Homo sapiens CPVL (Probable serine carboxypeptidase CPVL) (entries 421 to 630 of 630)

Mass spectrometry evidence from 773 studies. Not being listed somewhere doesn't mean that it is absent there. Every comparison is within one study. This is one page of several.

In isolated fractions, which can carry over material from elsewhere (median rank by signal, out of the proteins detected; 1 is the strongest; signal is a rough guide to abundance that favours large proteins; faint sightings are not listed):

• lung cancer cell lines, culture medium  no. 1200 of 4100 (1 study)
• HEK293 cells, soluble fraction  no. 1200 of 4200 (1 study)
• HEK293 cells, chromatin  no. 1300 of 4500 (1 study)

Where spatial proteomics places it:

• lysosome  Flp-In 293 cells, HEK293 cells, iNeurons, CFBE41o- cells
• nucleus  NCI-H1568 cells, NCI-H2009 cells

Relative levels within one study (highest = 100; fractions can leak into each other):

• bone cancer cell lines 100, autonomic ganglia cancer cell lines 56, stomach cancer cell lines 49, liver cancer cell lines 44, down to biliary tract cancer cell lines 10
• HCC1569 cells 100, SK-BR-3 cells 54, HCC1937 cells 45, HCC1187 cells 31, down to MCF7 cells 14
• HCC1937 cells 100, HCC1599 cells 74, MDA-MB-231 cells 27, MDA-MB-468 cells 27, down to HCC2157 cells 18
• embryoid bodies 100, induced pluripotent stem cells 80, foreskin fibroblasts 34
• embryoid bodies 100, embryonic stem cells 73, foreskin fibroblasts 35
• embryoid bodies 100, embryonic stem cells 46, foreskin fibroblasts 38
• TOM-1 cells cell surface 100, BV-173 cells cell surface 59, SUP-B15 cells cell surface 25, SEM cells cell surface 8
• SET-2 cells 100, HEL92.1.7 cells 96, U-937 cells 52, SKM-1 cells 37, down to MM1 cells 3
• SK-MEL-3 cells 100, G-361 cells 61, SK-MEL-1 cells 48, SH-4 cells 10, down to A375 cells 1
• TMD5 cells 100, PF-382 cells 74, MOLT-4 cells 59, DND-41 cells 55, down to COG-LL-394h cells 6
• SU.86.86 cells 100, KYSE-270 cells 96, TT cells 81, COR-L24 cells 10
• 2102Ep cells 100, embryonic stem cells 73
• induced pluripotent stem cells 100, HUVEC 42, iPSC-derived endothelial cells 11
• stromal vascular fraction 100, white adipose tissue 49, adipocytes 28
• HEK293T cells 100, HCT116 cells 24, U2OS cells 4, RPE1 cells 3
• HepG2 cells 100, HuH-6 cells 62, SNU-182 cells 26, Huh7 cells 14, down to HLE cells 1
• LPS141 cells 100, Jurkat cells 59, SK-MEL-2 cells 56
• AsPC-1 cells 100, SW1990 cells 26, MIA PaCa-2 cells 4, PANC-1 cells 2
• HepG2 cells 100, HEK293 cells 43, Jurkat cells 3, RKO cells 1, down to GAMG cells 1
• HepG2 cells 100, Huh-6 cells 62, SNU-182 cells 26, Huh7 cells 14, down to HLE cells 1
• NCI-H1437 cells culture medium 100, NCI-H1975 cells culture medium 9, NCI-H23 cells culture medium 8
• GIN8 cells membranes 100
• JHOC-5 cells 100, CaOV3 cells 69, NIH:OVCAR-3 cells 49, OVSAHO cells 11, down to ES-2 cells 7
• bone marrow reticulocytes 100
• fractions of HEK293T cells: REEP5-positive ER membrane vesicles 100, microsomes 63, whole 43
• fractions of HEK293T cells: SEC61b-positive ER membrane vesicles 100, microsomes 71, whole 53

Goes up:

• engineered cardiac microtissues from human embryonic stem cell-derived cardiomyocytes and fibroblasts; hESC-macrophage engraftment vs no macrophages, day 3: 4× (n=7)
• engineered cardiac microtissues from human embryonic stem cell-derived cardiomyocytes and fibroblasts; hESC-macrophage engraftment vs no macrophages, day 14: 1.6× (n=9)
• embryoid bodies differentiated from human H9 embryonic stem cells vs human H9 embryonic stem cells; embryoid body differentiation vs undifferentiated stem cells: 1.4× (n=3)
• embryoid bodies differentiated from human HS980 embryonic stem cells vs human HS980 embryonic stem cells; embryoid body differentiation vs undifferentiated stem cells: 2.1× (n=3)
• human EW-1 Ewing sarcoma cells with doxycycline-inducible EWSR1-FLI1 shRNA; doxycycline-induced EWSR1-FLI1 knockdown vs untreated: 2.4× (n=3)
• human EW-22 Ewing sarcoma cells with doxycycline-inducible EWSR1-FLI1 shRNA; doxycycline-induced EWSR1-FLI1 knockdown vs untreated: 2× (n=3)
• frontal cortex tissue homogenates from human donors; cerebral amyloid angiopathy vs non-demented controls (Braak 0-3): 2.5× (n=5)
• human HAP1 cells; USP18 knockout vs wild type, both treated with IFN: 1.8× (n=3)
• human HAP1 cells; NAA35 knockout vs wild type: 4.5× (n=4)
• human HEK293 cells; MRPS27 knockout vs wild type: 1.8× (n=4)
• human HEK293 wild-type cells; hypoxia (1% O2, 1 week) vs normoxia (21% O2): 1.7× (n=3)
• mitoplasts from human HEK293 cells; ATPAF1, ATPAF2 and FMC1 triple knockout vs wild type: 1.6× (n=2)
• human HEK293T cells; chronic heat stress 39 °C for 4 days vs 37 °C, wild type: 2× (n=3)
• human HEK293T cells; chronic heat stress 39 °C for 4 days vs 37 °C, Hsp90α knockout: 2.1× (n=3)
• human HEK293T cells; chronic heat stress 39 °C for 4 days vs 37 °C, Hsp90β knockout: 2.1× (n=3)
• human HEK293T cells; cysteine-free medium vs complete medium (24 h): 1.6× (n=4)
• human HEK293T cells; MG132 vs DMSO in cysteine-free medium: 1.8× (n=4)
• CD34-positive hematopoietic stem cells from mobilized peripheral blood of healthy donors, expanded in vitro; 14 days on 3D PDMS scaffolds vs day 0: 2.4× (n=4)
• human HT29 colorectal cancer cells; PHD2 and GSTP1 double knockout vs control: 1.6× (n=3)
• human imBMEP-A immortalized bone marrow erythroid progenitor cells; day 7 vs day 0 of differentiation: 2× (n=8)
• induced hepatocytes differentiated from human iPSCs in culture vs human induced pluripotent stem cells; induced hepatocytes vs iPSCs, both control: 2.3× (n=5)
• human iPSC-derived NGN2-induced glutamatergic neurons; differentiation time point 10 vs time point 1: 3.4× (n=2)
• H9 human embryonic stem cells differentiating into induced neurons by NGN2 induction; day 2 vs day 0 of neuronal differentiation: 1.8× (n=2)
• H9 human embryonic stem cells differentiating into induced neurons by NGN2 induction; day 4 vs day 0 of neuronal differentiation: 2.7× (n=2)
• H9 human embryonic stem cells differentiating into induced neurons by NGN2 induction; day 6 vs day 0 of neuronal differentiation: 2.7× (n=2)
• H9 human embryonic stem cells differentiating into induced neurons by NGN2 induction; day 8 vs day 0 of neuronal differentiation: 2× (n=2); this study has 2 more such comparisons
• human iPSC-derived cells carrying doxycycline-inducible NGN2, cultured feeder-free; day 7 of neuronal induction vs undifferentiated iPSCs: 1.8× (n=3)
• human induced pluripotent stem cells 201B7 vs human dermal fibroblasts HDF1388 in culture; iPSC 201B7 vs parental dermal fibroblasts: quantified only in iPSC (n=3)
• infrarenal abdominal aorta tissue from human adults; aneurysm tissue without thrombus vs control aorta: 2.2× (n=5)
• human iPSC-derived cardiomyocytes; day 60 vs day 5 of maturation, wild type: 2.5× (n=3)
• human iPSC-derived cardiomyocytes; day 60 vs day 5 of maturation, cTnC D65A mutant: 2.4× (n=3)
• human induced pluripotent stem cells differentiated into keratinocytes in culture; day 17 of differentiation vs day 0: 2.6× (n=5)
• human KOLF2.1J iPSCs differentiated into neurons in culture; day 3 of neuronal differentiation vs undifferentiated iPSCs: 2× (n=5)
• human NGN3-inducible iPSC-derived neurons (NGN3m line) differentiated in culture; day 3 vs day 0 of doxycycline-induced NGN3 differentiation: 1.9× (n=3)
• human NGN3-inducible iPSC-derived neurons (NGN3m line) differentiated in culture; day 5 vs day 0 of doxycycline-induced NGN3 differentiation: 2× (n=3)
• human Ff-I01 iPSCs differentiated into hepatocyte-like cells in 2D culture; day 11 of differentiation vs day 0 iPSCs: 2.2× (n=3)
• human Ff-I01 iPSCs differentiated into hepatocyte-like cells in 2D culture; day 13 of differentiation vs day 0 iPSCs: 2.4× (n=3)
• human Ff-I01 iPSCs differentiated into hepatocyte-like cells in 2D culture; day 17 of differentiation vs day 0 iPSCs: 4.7× (n=2)
• human Ff-I01 iPSCs differentiated into hepatocyte-like cells in 2D culture; day 21 of differentiation vs day 0 iPSCs: 4.8× (n=3)
• human K562 cells stably transduced with a lentiviral vector; LIN28A overexpression vs empty vector: 1.5× (n=3)
• RIPA-soluble protein fraction of human liver tissue; severe alcohol-related hepatitis vs healthy liver: 2.1× (n=11)
• RIPA-soluble protein fraction of human liver tissue; severe alcohol-related hepatitis vs alcohol-related cirrhosis: 2× (n=12)
• membrane proteins from human lung adenocarcinoma cell lines; CL1-5 cell line vs CL1-0 cell line: 1.9× (n=3)
• laser-microdissected cells from FFPE lymph node tissue of a patient with composite lymphoma; classical Hodgkin lymphoma cells vs germinal centre B cells: 2.3× (n=4, technical repeats)
• human MHH-ES-1 Ewing sarcoma cells with doxycycline-inducible EWSR1-FLI1 shRNA; doxycycline-induced EWSR1-FLI1 knockdown vs untreated: 2.1× (n=3)
• mitochondria isolated from COX4I1-knockout human MOLM-13 leukemia cells; wild-type COX4I1 cDNA vs empty vector: 2.4× (n=3)
• surface proteins of human monocyte-derived macrophages differentiated in culture from CD14+ blood monocytes; interferon gamma (M1 polarisation) vs M-CSF-only control: 1.8× (n=2)
• primary human monocyte-derived macrophages differentiated in vitro from blood CD14+ monocytes; M2a (M-CSF, then IL-4 and IL-13) vs M1 (GM-CSF, then LPS and IFN-γ): 2.9× (n=4)
• primary human monocyte-derived macrophages differentiated in vitro from blood CD14+ monocytes; M2c (M-CSF, then IL-10) vs M1 (GM-CSF, then LPS and IFN-γ): 2.9× (n=4)
• monocyte-derived myeloid cells from healthy human blood donors; CAF-induced MDSC vs immature dendritic cells: 1.9× (n=3)
• human NB1 neuroblastoma cells; ALKAL2 with lorlatinib vs ALKAL2 alone, 24 h: 1.5× (n=2)
• 3D neural stem cell spheroids derived from human SBAD2 iPSCs by neural induction vs human SBAD2 induced pluripotent stem cells; day 21 neural stem cells vs day 0 iPSCs: 2.1× (n=5)
• human OCI-Ly18 diffuse large B cell lymphoma cells; EZH2 inhibitor vs DMSO: 1.6× (n=4)
• human OCI-Ly18 diffuse large B cell lymphoma cells; DOT1L inhibitor plus EZH2 inhibitor vs DMSO: 2.1× (n=4)
• formalin-fixed paraffin-embedded pancreas tissue from people; acinar cell carcinoma vs normal: 3.7× (n=9)
• human PC3 prostate cancer cells vs human RWPE-1 benign prostate epithelial cells; PC3 prostate cancer cells vs benign RWPE-1 cells, both in MEM: 1.6× (n=3)
• human ReNcell neural stem cells differentiated into neurons; day 3 vs day 0 of neuronal induction, 2D culture: 2.1× (n=2)
• human ReNcell neural stem cells differentiated into neurons; day 8 vs day 0 of neuronal induction, 2D culture: 2× (n=2)
• human ReNcell neural stem cells differentiated into neurons; day 18 vs day 0 of neuronal induction, 2D culture: 2.6× (n=2)
• human ReNcell neural stem cells differentiated into neurons; day 3 vs day 0 of neuronal induction, 3D culture: 2× (n=2); this study has 2 more such comparisons
• human RH-1 Ewing sarcoma cells with doxycycline-inducible EWSR1-FLI1 shRNA; doxycycline-induced EWSR1-FLI1 knockdown vs untreated: 1.9× (n=3)
• human SH-SY5Y neuroblastoma cells; FT671 vs DMSO, undifferentiated: 2.3× (n=3)
• human SH-SY5Y neuroblastoma cells; retinoic acid in 10% FBS for 6 days vs undifferentiated: 2.1× (n=3)
• human SH-SY5Y neuroblastoma cells; differentiation for 10 days vs undifferentiated, wild type: 1.9× (n=3)
• human SK-ES-1 Ewing sarcoma cells with doxycycline-inducible EWSR1-FLI1 shRNA; doxycycline-induced EWSR1-FLI1 knockdown vs untreated: 2× (n=3)
• skin tape strips from adults with moderate-to-severe atopic dermatitis, abrocitinib arm; abrocitinib 4 weeks vs before treatment, lesional skin: 2.1× (n=11)
• patient-derived SU-DIPGXIII diffuse midline glioma cells; FB23-2 (8 µM, 24 h) vs DMSO: 1.9× (n=3)
• syncytiotrophoblasts differentiated in culture from human trophoblast stem cells; BAP1 overexpression vs control, after syncytiotrophoblast differentiation: 1.7× (n=3)
• human naive pluripotent stem cells differentiated in 2D culture toward trophectoderm; 2% DMSO vs N2B27 medium without DMSO: 1.8×
• extracellular vesicles from human U266 multiple myeloma cells vs extracellular vesicles from human MM.1s multiple myeloma cells; U266 EVs vs MM.1s EVs: quantified only in U266 EVs (n=3)

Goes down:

• extracellular vesicles isolated from human amniotic fluid; term vs second trimester gestation: 2.6× (n=6)
• ascending colon biopsies from pediatric patients; ulcerative colitis affected area vs control: 1.9× (n=30)
• human BT-474 breast cancer cells; trastuzumab-resistant vs parental: 2.8×
• human BT-549 breast cancer cells vs human MCF-10A breast epithelial cells; BT-549 triple-negative breast cancer cells vs non-tumorigenic MCF-10A cells: 9.4× (n=9)
• human Calu-3 lung adenocarcinoma cells; alpha variant SARS-CoV-2 (7 days) vs not infected: 1.5× (n=3)
• human cerebral organoids derived from stem cells; day 43 vs day 0 of differentiation: 1.7× (n=4)
• human cerebral organoids derived from stem cells; day 70 vs day 0 of differentiation: 1.5× (n=4)
• human cerebral organoids derived from stem cells; day 120 vs day 0 of differentiation: 1.3× (n=4)
• cerebrospinal fluid from human donors; 0.1% blood spike-in vs no blood: 2.5× (n=4)
• cerebrospinal fluid from human patients; subarachnoid hemorrhage vs control: 1.5× (n=4)
• colon tissue from colorectal cancer patients; colorectal cancer tumor vs adjacent normal tissue: 2.1× (n=45)
• differentiated epithelial cells of human colon organoids grown in vitro vs stem cells of human colon organoids grown in vitro; differentiated cells vs stem cells: 2× (n=3)
• 10-week cortical organoids differentiated from human induced pluripotent stem cells vs human induced pluripotent stem cells (UCLiOO017-A-1 line); cortical organoids (IDMA medium) vs undifferentiated iPSCs: quantified only in iPSC (n=3)
• 10-week cortical organoids differentiated from human induced pluripotent stem cells vs human induced pluripotent stem cells (UCLiOO017-A-1 line); cortical organoids (BrainPhys medium) vs undifferentiated iPSCs: 1.8× (n=3)
• secreted proteins in conditioned medium of cultured human cells; STM METTL3 inhibitor vs DMSO: 1.5× (n=4)
• pan-cytokeratin-positive keratinocytes laser-microdissected from FFPE skin biopsies of people; DRESS vs healthy skin: 1.8× (n=5)
• pan-cytokeratin-positive keratinocytes laser-microdissected from FFPE skin biopsies of people; toxic epidermal necrolysis vs healthy skin: 2× (n=5)
• human HCT116 colorectal cancer cells; BRG1 knockout after 8 months vs early time point: 1.4× (n=2)
• human HDMB03 Group 3 medulloblastoma cells; SMARCA4 knockdown vs control: 2× (n=4)
• lysosomes purified from human HEK293T cells; LYSET knockout vs wild type: 22× (n=3)
• secretome (conditioned medium) of human Huh-7 cells; 5 uM alpha-amanitin (24 h) vs DMSO control: 2.2× (n=2)
• human Huh7.5 hepatoma cells transduced with lentivirus; dengue virus 2 infection vs mock, in empty-vector control cells: 1.7× (n=5)
• human hiPSC-derived Ngn2-induced neurons vs human hiPSCs; Ngn2-induced neurons (18 days) vs hiPSCs: 3.6× (n=2)
• human iPSC-derived NGN2-induced glial-free excitatory neurons (igNeurons) differentiated from iPSCs; day 15 vs day 9 of differentiation: 1.8× (n=3)
• human iPSC-derived NGN2-induced glial-free excitatory neurons (igNeurons) differentiated from iPSCs; day 21 vs day 15 of differentiation: 2.1× (n=3)
• human iPSC-derived NGN2-induced glial-free excitatory neurons (igNeurons) differentiated from iPSCs; day 40 neurons vs undifferentiated iPSCs: quantified only in iPSC day 0 (n=3)
• human iPSC-derived endothelial cells vs human induced pluripotent stem cells; iPSC-derived endothelial cells (day 21) vs undifferentiated iPSCs: 6.3× (n=3)
• human induced pluripotent stem cells differentiated into keratinocytes in culture; passage 0 vs day 17 of differentiation: 4× (n=5)
• human KOLF2.1J iPSCs differentiated into neurons in culture; day 21 of neuronal differentiation vs undifferentiated iPSCs: 2× (n=5)
• human KOLF2.1J iPSCs differentiated into neurons in culture; day 28 of neuronal differentiation vs undifferentiated iPSCs: 1.8× (n=5)
• human Ff-I01 iPSCs differentiated into hepatocyte-like cells in 2D culture; day 4 of differentiation vs day 0 iPSCs: 2.2× (n=2)
• human Ff-I01 iPSCs differentiated into hepatocyte-like cells in 2D culture; day 7 of differentiation vs day 0 iPSCs: 2.8× (n=3)
• human jejunal enteroids derived from adult stem cells; basal-out suspension culture vs Matrigel culture, both in differentiation medium for 6 days: 2.2× (n=4)
• human jejunal enteroids derived from adult stem cells; apical-out suspension culture vs Matrigel culture, both in differentiation medium for 6 days: 2.4× (n=4)
• human K029A melanoma cells; chronic BRAF-inhibitor resistant vs parental, both DMSO-treated: 35× (n=3)
• human LNCaP prostate cancer cells vs human RWPE-1 benign prostate epithelial cells; LNCaP prostate cancer cells vs benign RWPE-1 cells, both in MEM: quantified only in RWPE-1 MEM (n=3)
• human MCF10A cells; TGF-β1 (10 days) vs untreated: 2.3× (n=2)
• serum-free culture medium of human MDA-MB-231 breast cancer cells; palbociclib (7 days) vs DMSO: 1.4× (n=3)
• human MDA-MB-231 breast cancer cells vs human MCF-10A breast epithelial cells; MDA-MB-231 triple-negative breast cancer cells vs non-tumorigenic MCF-10A cells: 7.9× (n=9)
• in vitro polarized macrophages derived from blood monocytes of healthy donors; M1 polarization (LPS + IFN-gamma) vs M2 polarization (IL-4 + IL-13): 4× (n=3)
• neural progenitor cells differentiated from human induced pluripotent stem cells vs human induced pluripotent stem cells; neural progenitor cells vs pluripotent stem cells: 14× (n=6)
• pancreatic cells differentiated in vitro from human embryonic stem cell line HUES8; day 59 duct-like organoids vs day 13 pancreatic progenitors: 7× (n=3)
• human induced pluripotent stem cell-derived retinal pigment epithelium monolayers; 12 h after enzymatic dissociation vs undissociated monolayer: 1.4× (n=3)
• human induced pluripotent stem cell-derived retinal pigment epithelium monolayers; 48 h after enzymatic dissociation vs undissociated monolayer: 2.2× (n=3)
• formalin-fixed paraffin-embedded soft tissue sarcoma tumours from patients; leiomyosarcoma vs undifferentiated pleomorphic sarcoma: 1.8× (n=10)
• formalin-fixed paraffin-embedded soft tissue sarcoma tumours from patients; synovial sarcoma vs undifferentiated pleomorphic sarcoma: 2.3× (n=8)
• sonicate fluid from arthroplasty components removed at revision surgery from people; periprosthetic joint infection vs non-infectious arthroplasty failure: 1.7× (n=24)
• culture supernatant of human THP-1 cells; TNF plus cycloheximide (24 h) vs before treatment: 3.1× (n=4)
• PMA-differentiated human THP-1 macrophages; LPS + IFNγ (48 h) vs PBS control: 2.6× (n=4)
• human U251 glioblastoma cells under continuous temozolomide treatment; temozolomide for 21 days vs untreated: 1.7× (n=5)
• urine of adult people; CKD stage 5 vs healthy controls: 9.6× (n=6)
• urine of adult people; CKD stage 5 vs CKD stage 1: 5.3× (n=9)

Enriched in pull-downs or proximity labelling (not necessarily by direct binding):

• human cerebrospinal fluid peptides in the flow-through of mixed-mode anion exchange glycopeptide enrichment; nanoparticle set B enrichment vs no nanoparticles: 3.9× (n=2)
• anti-FLAG pull-downs from human cells expressing FLAG-tagged constructs; RP11-433J24.5 microprotein pull-down vs FLAG control: 2× (n=3)
• Sid-bait resin pull-downs from human cultured cells; Sid bait pull-down vs resin without bait, monensin-treated cells: quantified only in monensin, Sid (n=3)
• BioID streptavidin pull-downs of BirA*-GR from human Flp-In T-REx 293 cells vs streptavidin pull-downs of BirA* control from human Flp-In T-REx 293 cells; BirA*-GR pull-down vs BirA* alone, both with dexamethasone: 7.8× (n=2)
• BioID streptavidin pull-downs of BirA*-GR from human Flp-In T-REx 293 cells vs streptavidin pull-downs of BirA* control from human Flp-In T-REx 293 cells; BirA*-GR pull-down vs BirA* alone, both vehicle-treated: 17× (n=2)
• anti-FLAG pull-downs from doxycycline-induced human Flp-In T-REx 293 stable cell lines; FLAG-SMG5 1-853 pull-down vs FLAG control: 3× (n=4)
• tagged-bait pull-downs from human Flp-In T-REx 293 cells; ADAR1 p150 wild-type bait vs GFP control bait, no interferon: 13× (n=2)
• tagged-bait pull-downs from human Flp-In T-REx 293 cells; ADAR1 p110 EAA mutant bait vs GFP control bait, no interferon: 8.9× (n=3)
• tagged-bait pull-downs from human Flp-In T-REx 293 cells; ADAR1 p150 EAA mutant bait vs GFP control bait, no interferon: 6.2× (n=3)
• lysosome immunoprecipitates (LysoIP, HA-tagged) from patient-derived glioblastoma stem-like cells vs FLAG-tag control immunoprecipitates from patient-derived glioblastoma stem-like cells; HA lysosome IP vs FLAG control IP, both DMSO-treated: quantified only in HA DMSO (n=4)
• lysosome immunoprecipitates (LysoIP, HA-tagged) from patient-derived glioblastoma stem-like cells vs FLAG-tag control immunoprecipitates from patient-derived glioblastoma stem-like cells; HA lysosome IP vs FLAG control IP, both mepazine-treated: quantified only in HA mepazine (n=4)
• Strep-Tactin pull-downs from human HEK293 Flp-In T-REx cells stably expressing Strep-HA tagged bait proteins; PP1alpha pull-down vs GFP alone: 19× (n=3)
• streptavidin pull-downs of biotinylated proteins from human HEK293 Flp-In T-REx cells carrying BirA*-FLAG-HDLBP; BirA*-FLAG-HDLBP induced (doxycycline) vs uninduced, both with biotin: quantified only in HDLBP BioID (n=2)
• tandem affinity purifications from human HEK Flp-In cells; INTS13 C-terminal deletion pull-down vs GFP control, normal growth: quantified only in INTS13 normal (n=4)
• anti-GFP pull-downs from human HEK293 cells; GFP-NRBP1 pull-down vs wild-type cells (no GFP), untreated: 4.9× (n=5, technical repeats)
• anti-GFP pull-downs from human HEK293 cells; GFP-NRBP1 pull-down vs wild-type cells (no GFP), both treated with 0.5 M sorbitol for 30 min: 3.5× (n=5, technical repeats)
• anti-FLAG pull-downs from human HEK293T cells; FLAG-SCRIB pull-down vs control pull-down: 70× (n=9)
• lysosome immunoprecipitations from human 293T cells expressing tagged TMEM192; TMEM192-3xHA vs TMEM192-2xFLAG IP, in parental cells: 1500× (n=4)
• lysosome immunoprecipitations from human 293T cells expressing tagged TMEM192; TMEM192-3xHA vs TMEM192-2xFLAG IP, in TECPR2 mutant cells: 1200× (n=4)
• anti-FLAG pull-downs from human HEK293T cells; FLAG-TTC30B pull-down vs untagged Cas9 control pull-down: 2.8× (n=6)
• anti-FLAG pull-downs from human HEK293T cells, serum starved for 16 h; FLAG-TTC30B pull-down vs untagged control: 2.7× (n=6)
• anti-FLAG pull-downs from human HEK293T cells transfected with FLAG-tagged YARS1 vs anti-FLAG pull-downs from human HEK293T cells transfected with FLAG tag only; FLAG-YARS1 pull-down vs FLAG tag alone: quantified only in FLAG-YARS1 (n=3)
• anti-GFP pull-downs from human HEK293T cells; ALMS1-sfGFP pull-down vs untagged control pull-down: 2× (n=7)
• anti-HA pull-downs from human HEK293T AIFM1 knockout cells; AIFM1-HA pull-down vs mock: quantified only in AIFM1-HA (n=4)
• Strep-Tactin pull-downs from human HEK293T cells; AKAP2 pull-down vs empty vector pull-down: 7× (n=3)
• anti-FLAG pull-downs from human HEK293T cells expressing dCas9 and a CXCR4-targeting gRNA; MCP-VIRF2-HSF1 pull-down vs unfused MCP pull-down: quantified only in VIRF2-HSF1 (n=4)
• anti-FLAG pull-downs from human HEK293T cells expressing dCas9 and a CXCR4-targeting gRNA; MCP-MLLx3-HSF1 pull-down vs unfused MCP pull-down: quantified only in MLLx3-HSF1 (n=4)
• anti-FLAG pull-downs from human HEK293T cells expressing dCas9 and a CXCR4-targeting gRNA; MCP-HSF1-BEL1 pull-down vs unfused MCP pull-down: quantified only in HSF1-BEL1 (n=4)
• anti-FLAG pull-downs from human HEK293T cells co-expressing the ISG15 conjugation enzymes E1, E2 and E3; FLAG-GAPDH pull-down vs FLAG-GFP alone, both with wild-type HA-ISG15: 2.1× (n=3)
• anti-FLAG pull-downs from nuclear extract of human induced pluripotent stem cells; MBD3-3xFLAG pull-down vs untagged control pull-down: quantified only in MBD3-FLAG (n=3)
• centrosome-bait immunoprecipitates from iPSC-derived human neural stem cells (day 15); CDK5RAP2 pull-down vs no-antibody control, DMSO-treated: quantified only in CDK5RAP2 DMSO (n=4)
• StcE E447D mucin pull-downs from human OVCAR-3 ovarian cancer cell lysate vs human OVCAR-3 ovarian cancer cell lysate; StcE E447D pull-down vs unenriched lysate: 21× (n=3)
• primary high-grade serous ovarian cancer cells derived from patient ascites and cultured ex vivo; 3D spheres enriched for cancer stem cells vs adherent 2D culture: 4.5× (n=10)
• anti-Cav-1 pull-downs from human XG-21 myeloma cells vs anti-IgG isotype control pull-downs from human XG-21 myeloma cells; Cav-1 pull-down vs IgG isotype control pull-down: quantified only in Cav-1 IP (n=5)

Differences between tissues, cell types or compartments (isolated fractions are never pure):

• Homo sapiens; embryonal carcinoma cells vs foreskin fibroblasts: quantified only in EC cells (n=3)
• Homo sapiens A549 cells; late vs early endosomes, infected without amphotericin B: 7.2× higher (n=3)
• Homo sapiens; primary adipocytes vs stromal vascular fraction: 3.6× lower (n=7)
• archival FFPE triple-negative breast cancer tissue, laser-microdissected cellular neighborhoods; immune-enriched vs tumor-enriched cellular neighborhood: 5.4× higher (n=4)
• Homo sapiens; embryonic stem cells vs foreskin fibroblasts: quantified only in hESCs (n=3)
• laser-capture microdissected formalin-fixed lung tissue from humans; fibroblastic foci vs IPF alveoli: 2.5× higher (n=12)
• Homo sapiens; fibroblasts vs iPSCs: 2.3× lower (n=3)
• Homo sapiens; foreskin fibroblasts vs H9 embryonic stem cells: 2× lower (n=3)
• Homo sapiens; HCT116 vs HCT15 cells, both with BSA vehicle: 1.8× lower (n=6)
• human HEK293T cells expressing cleavable epitope-tagged REEP5; microsomes vs cell lysate: 1.4× higher (n=3)
• Homo sapiens; hepatic stellate cells vs hepatocytes: 11× lower (n=3)
• Homo sapiens; HT-29 cells vs iPSCs: 13× lower (n=3)
• Homo sapiens; HUVECs vs iPSCs: 2.4× lower (n=3)
• Homo sapiens iPSC-derived cortical neurons; neurites vs somata, wild-type ZNF804A: 1.8× lower (n=5)
• Homo sapiens; KURAMOCHI vs NIHOVCAR3 cells: quantified only in NIHOVCAR3 (n=6)
• Homo sapiens; KURAMOCHI vs CAOV3 cells: quantified only in CAOV3 (n=6)
• human heart tissue biopsies from patients undergoing mitral valve surgery; left atrium vs left ventricle: 8× lower (n=3)
• Homo sapiens; liver sinusoidal endothelial cells vs hepatocytes: 8.1× lower (n=3)
• Homo sapiens; MCF-7 vs HEK293 cells: 30× lower (n=3)
• Homo sapiens; islets vs exocrine tissue, non-pregnant: 3.6× lower (n=6)
• Homo sapiens; RKO cells vs iPSCs: 3.8× lower (n=3)
• Homo sapiens; SCC-25 cells vs HSC-6 cells: 9.2× lower (n=3)
• Homo sapiens; whole adipose tissue vs stromal vascular fraction: 1.9× lower (n=7)